FDX2, Ferredoxin-2, mitochondrial in Homo sapiens [Q6P4F2]

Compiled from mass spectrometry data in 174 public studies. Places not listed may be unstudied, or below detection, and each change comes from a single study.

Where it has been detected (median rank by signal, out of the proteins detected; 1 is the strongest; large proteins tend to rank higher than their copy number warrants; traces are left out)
* cultured adipocytes: no. 670 of 6000 (1 study)
* HEK293T cells (Homo sapiens with Severe acute respiratory syndrome coronavirus 2): no. 1400 of 5200 (1 study)
* colon organoids: no. 1600 of 6800 (1 study)
* motor cortex: no. 1200 of 3000 (1 study)
* jejunal mucosa: no. 1700 of 6400 (1 study)
* iPSC-derived macrophages: no. 2200 of 9100 (1 study)
* germinal vesicle oocytes: no. 1800 of 6000 (1 study)
* 2-cell embryo: no. 1900 of 6100 (1 study)
* bone marrow plasma cells: no. 1500 of 3900 (1 study)
* left ventricle myocardium: no. 1300 of 2800 (1 study)
* PEO1 cells: no. 2100 of 6300 (1 study)
* cerebral cortex: no. 2000 of 5200 (2 studies, 1600 to 2500)
* melanoma cells: no. 2600 of 7400 (1 study)
* induced hepatocytes: no. 2500 of 5900 (1 study)
* heart: no. 2300 of 4200 (1 study)
* HEK293T cells: no. 2900 of 6700 (10 studies, middle half 2400 to 4400)
* jejunal enteroids: no. 2900 of 6700 (1 study)
* jejunal enterocytes: no. 2800 of 6200 (1 study)
* OMM2.3 cells: no. 2100 of 3300 (1 study)
* coronary artery endothelial cells: no. 2300 of 3900 (2 studies, 2100 to 2400)
* patient-derived glioblastoma cells: no. 2400 of 4100 (1 study)
* NB4 cells: no. 2600 of 4900 (2 studies, 2100 to 3100)
* sensorimotor cortex: no. 2100 of 3200 (1 study)
* CA1 region of hippocampus: no. 2800 of 5300 (1 study)
* premotor cortex: no. 2300 of 3700 (1 study)
* pancreatic cancer cells: no. 3000 of 6300 (1 study)
* perirhinal cortex: no. 2700 of 4900 (1 study)
* EBC-1 cells: no. 3200 of 7100 (1 study)
* 22Rv1 cells: no. 2900 of 5400 (4 studies, 1800 to 3800)
* entorhinal cortex: no. 2700 of 4800 (1 study)
* blastocyst: no. 3000 of 5800 (1 study)
* AMO-1 cells: no. 2500 of 3900 (2 studies, 1800 to 3200)
* hippocampus: no. 2600 of 4200 (3 studies, 2500 to 2800)
* iPSC-derived astrocytes: no. 2900 of 5200 (1 study)
* left ventricle: no. 2900 of 5000 (3 studies, 2600 to 3400)
* temporal lobe: no. 2500 of 3800 (1 study)
* SK-MEL-239 cells: no. 2800 of 4700 (1 study)
* sperm: no. 3400 of 6800 (2 studies, 3300 to 3400)
* fibroblasts: no. 3600 of 7600 (1 study)
* subcutaneous adipose tissue: no. 2600 of 3900 (1 study)
* NCI-H1975 cells: no. 3800 of 7900 (1 study)
* VL-17A cells: no. 3300 of 6100 (1 study)
* HEK293 cells: no. 3600 of 7100 (11 studies, middle half 2600 to 4800)
* hESC-derived organoids: no. 3600 of 7200 (1 study)
* OV231 cells: no. 3600 of 7200 (1 study)
* SK-MEL-147 cells: no. 3900 of 8000 (1 study)
* MEL202 R625G-DEG cells: no. 3900 of 7900 (1 study)
* colorectal cancer organoids: no. 3500 of 6200 (1 study)
* soleus muscle: no. 3400 of 5800 (1 study)
* induced pluripotent stem cells: no. 4100 of 8000 (4 studies, 2800 to 5400)
* SK-MEL-2 cells: no. 4100 of 8000 (1 study)
* interventricular septum: no. 3400 of 5400 (1 study)
* IMR-90 cells: no. 4000 of 7500 (1 study)
* prostate cancer cells: no. 4600 of 9600 (1 study)
* LPS141 cells: no. 4200 of 8200 (1 study)
* iPSC-derived cardiomyocytes: no. 4300 of 8500 (2 studies, 3700 to 4900)
* OV81.2 cells: no. 4000 of 7200 (1 study)
* Jurkat cells: no. 4100 of 7500 (3 studies, 4100 to 5500)
* myocardium: no. 3700 of 6000 (1 study)
* LP-1 cells: no. 4300 of 8100 (1 study)
* K562 cells: no. 4100 of 7200 (6 studies, 1800 to 5000)
* AML cells: no. 3800 of 6000 (1 study)
* right atrium: no. 3500 of 5200 (2 studies, 3500 to 3600)
* HFFF-TERT fibroblasts (Homo sapiens with Human betaherpesvirus 5): no. 4300 of 7800 (1 study)
* skin organoid epidermis: no. 4200 of 7100 (1 study)
* liver: no. 4200 of 7000 (3 studies, 3400 to 4900)
* mesenchymal stem cells: no. 4200 of 7200 (2 studies, 4000 to 4400)
* MDA-MB-231 cells: no. 4900 of 9500 (2 studies, 4100 to 5600)
* skin tumor: no. 4000 of 6500 (1 study)
* Huh7 cells: no. 4800 of 9000 (4 studies, 4700 to 7500)
* NCI-H2030 cells: no. 4500 of 7900 (1 study)
* 1BR3-hTERT cells: no. 4400 of 7400 (1 study)
* HEL cells: no. 3800 of 5500 (1 study)
* head and neck squamous cell carcinoma tumor: no. 4900 of 9200 (1 study)
* Ramos cells: no. 4300 of 6800 (1 study)
* bone marrow mesenchymal stromal cells: no. 3900 of 5800 (1 study)
* A375 cells: no. 4500 of 7400 (2 studies, 3700 to 5400)
* HCT116 cells: no. 4200 of 6300 (2 studies, 3900 to 4400)
* cerebral organoids: no. 4600 of 7700 (2 studies, 4300 to 4900)
* MIA PaCa-2 cells: no. 4200 of 6100 (1 study)
* UT-7 cells: no. 4100 of 5900 (1 study)
* cancer cell lines: no. 4600 of 7300 (1 study)
* mammary xenograft tumor (Homo sapiens with Mus musculus): no. 4800 of 8100 (1 study)
* OVCAR-8 cells: no. 4200 of 6000 (1 study)
* QBI-293 cells: no. 4500 of 7000 (1 study)
* MEG-01 cells: no. 4600 of 7300 (2 studies, 4300 to 4900)
* HUVEC: no. 4400 of 6500 (1 study)
* A431 cells: no. 4900 of 8000 (2 studies, 4500 to 5400)
* HFFF-TERT fibroblasts (Homo sapiens with human cytomegalovirus): no. 4700 of 7300 (1 study)
* leukemic stem/progenitor cells: no. 4900 of 7800 (1 study)
* PC-3 cells: no. 4600 of 6900 (3 studies, 3800 to 4800)
* MCF7 cells: no. 5000 of 7800 (3 studies, 4000 to 5700)
* TT cells: no. 5100 of 8100 (1 study)
* A549 cells: no. 5400 of 8700 (2 studies, 4300 to 6400)
* colorectal tumor: no. 5700 of 10000 (1 study)
* HepG2 cells: no. 4900 of 7300 (1 study)
* N/TERT-1 keratinocytes: no. 4800 of 6900 (1 study)
* gastric cancer cell lines: no. 5000 of 7500 (1 study)
* lentoid bodies: no. 5400 of 8700 (1 study)
* OPM-2 cells: no. 5200 of 8100 (1 study)
* OVCAR-3 cells: no. 5000 of 7300 (1 study)
* PANC-1 cells: no. 5200 of 7800 (1 study)
* mobilized peripheral blood CD34+ cells: no. 5400 of 8300 (1 study)
* SW480 cells: no. 5400 of 8500 (3 studies, 5200 to 6300)
* HMy2.C1R cells: no. 5300 of 7700 (1 study)
* hippocampal graft (Homo sapiens with Mus musculus): no. 5300 of 7600 (1 study)
* aortic endothelial cells: no. 5800 of 8600 (1 study)
* cardiac endothelial cells: no. 5800 of 8400 (1 study)
* lung endothelial cells: no. 5900 of 8500 (1 study)
* U2OS cells: no. 6000 of 8700 (3 studies, 3900 to 6800)
* T-REx-293 cells: no. 6200 of 8900 (1 study)

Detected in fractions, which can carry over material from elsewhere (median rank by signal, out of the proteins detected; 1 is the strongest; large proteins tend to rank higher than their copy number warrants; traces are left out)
* MDA-MB-231 cells, membranes: no. 700 of 4300 (1 study)
* K562 cells, mitochondria: no. 930 of 3100 (1 study)

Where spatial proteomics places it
* mitochondrion: U2OS cells, Flp-In 293 cells, MRC-5 cells, fibroblasts, liver, HEK293 cells, SGBS adipocytes

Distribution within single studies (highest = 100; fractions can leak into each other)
* HCC1419 cells 100, CAL-51 cells 86, T47D cells 85, MDA-MB-157 cells 74, down to BT-20 cells 49
* MDA-MB-468 cells 100, MDA-MB-231 cells 58, HCC1937 cells 56, MDA-MB-453 cells 50, down to HCC1599 cells 38
* PH5CH hepatocytes 100, HLE cells 76, SNU-387 cells 56, Huh7 cells 55, down to HuH-1 cells 14
* K562 cells 100, NCI-H1975 cells 82, SK-MEL-147 cells 75, SK-MEL-2 cells 68, down to BLM cells 27
* PH5CM-LTb1 cells 100, PH5CH-LTm cells 96, PH5CH cells 87, HLE cells 66, down to HuH-1 cells 13
* fractions of MDA-MB-231 cells: motile vesicles 100, blebbisomes 28, large extracellular vesicles 7

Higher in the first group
* human 1BR3-hTERT immortalized fibroblasts; 6 Gy irradiation (48 h) vs untreated, in PBRM1 knockout cells: 1.3× (n=2)
* adrenal gland tissue from children; adrenocortical tumour vs normal adrenal tissue: 1.8× (n=32)
* human gingival fibroblasts cultured in vitro; HSV-1 infection 36 h vs 0 h: 1.6× (n=3)
* mitoplasts from human HEK293 cells; ATPAF1, ATPAF2 and FMC1 triple knockout vs wild type: 1.8× (n=2)
* human HMC3 microglial cells; narciclasine (24 h) vs DMSO: 1.9× (n=3)
* human HMC3 microglial cells; Torin2 (24 h) vs DMSO: 1.8× (n=3)
* human HT29 colorectal cancer cells; PHD2 and GSTP1 double knockout vs control: 1.8× (n=3)
* human iPSC-derived cells carrying doxycycline-inducible NGN2, cultured feeder-free; day 7 of neuronal induction vs undifferentiated iPSCs: 2× (n=3)
* human KOLF2.1J iPSCs differentiated into neurons in culture; day 7 of neuronal differentiation vs undifferentiated iPSCs: 1.7× (n=5)
* human Ff-I01 iPSCs differentiated into hepatocyte-like cells in 2D culture; day 7 of differentiation vs day 0 iPSCs: 2.2× (n=3)
* human Ff-I01 iPSCs differentiated into hepatocyte-like cells in 2D culture; day 9 of differentiation vs day 0 iPSCs: 1.6× (n=3)
* human Ff-I01 iPSCs differentiated into hepatocyte-like cells in 2D culture; day 11 of differentiation vs day 0 iPSCs: 1.7× (n=3)
* human Ff-I01 iPSCs differentiated into hepatocyte-like cells in 2D culture; day 13 of differentiation vs day 0 iPSCs: 2.2× (n=3); this study has 2 more such comparisons
* human LNCaP prostate cancer cells vs human RWPE-1 benign prostate epithelial cells; LNCaP prostate cancer cells vs benign RWPE-1 cells, both in MEM: 1.7× (n=3)
* human MIA PaCa-2 pancreatic cancer cells; JPH203 vs untreated: 1.3× (n=3)
* human MM.1S multiple myeloma cells; E14 (1 µM, 18 h) vs DMSO: 1.9× (n=4)
* human NCI-H1944 lung adenocarcinoma cells; IFN-γ (48 h) vs no IFN-γ, both with negative control siRNA: 1.3× (n=3)
* human OMM2.5 uveal melanoma cells expressing Cas9 with a doxycycline-inducible CDS2 sgRNA; doxycycline-induced CDS2 knockout vs DMSO vehicle: 1.4× (n=3)
* human SH-SY5Y neuroblastoma cells; FT671 vs DMSO, undifferentiated: 7.5× (n=3)
* human SK-N-BE2 neuroblastoma cells; VZV infection (30 h) vs uninfected: quantified only in VZV 30 h (n=4)

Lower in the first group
* human 22Rv1 prostate cancer cells; PeS-9 (4 µM, 48 h) vs DMSO vehicle: 1.7× (n=3)
* frontal cortex tissue homogenates from human donors; Alzheimer's disease (Braak 4-6) vs non-demented controls (Braak 0-3): 1.8× (n=30)
* frontal cortex tissue homogenates from human donors; cerebral amyloid angiopathy vs non-demented controls (Braak 0-3): 2.7× (n=5)
* mitochondria isolated from human HEK293 cells; GTPBP8 knockout vs wild type: 1.6× (n=3)
* human HEK293T cells; MLN4924 vs DMSO in complete medium: 1.6× (n=4)
* human HEK293T cells; MG132 vs DMSO in cysteine-free medium: 1.6× (n=4)
* human induced pluripotent stem cells 201B7 vs human dermal fibroblasts HDF1388 in culture; iPSC 201B7 vs parental dermal fibroblasts: 2.4× (n=3)
* formalin-fixed paraffin-embedded liver tissue from patients with hepatocellular carcinoma; lymphocyte-rich hepatocellular carcinoma vs adjacent normal tissue: 2× (n=13)
* human SH-SY5Y neuroblastoma cells; 3% FBS vs 10% FBS, both with retinoic acid for 6 days: quantified only in high RA d6 (n=3)
* human SKBR3 cells; 10-fold excess cysteine vs complete medium (24 h): 1.9× (n=3)
* full-thickness skin biopsies from leg wounds of healthy older adults; 7 days after wounding vs 1 day after wounding: 1.3× (n=14)
* human umbilical vein endothelial cells (HUVEC) cultured under flow or static conditions; oscillatory shear stress vs static: 1.6× (n=4)

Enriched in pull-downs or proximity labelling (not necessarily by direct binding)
* streptavidin pull-downs of biotin-labelled proteins from human HEK293 cells expressing mitochondrial matrix-targeted APEX2; MTS-APEX2 labelling pull-down vs negative control: quantified only in MTS-APEX2 (n=3)
* probe-labelling pull-downs from human HEK293 MSR cells; 10 uM Rabazi probe vs 10 uM rabeprazole without azide: 5.4× (n=3)

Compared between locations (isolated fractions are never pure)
* Homo sapiens CD4+ T cells; membrane/organelle fraction vs cytosol, resting cells: 2.4× higher (n=3)
* Homo sapiens; immortalized HCMEC/D3 cells vs primary HBMVEC: 7× higher (n=3)
* Homo sapiens; HepG2 cells vs PH5CH hepatocytes: 4.7× lower (n=3)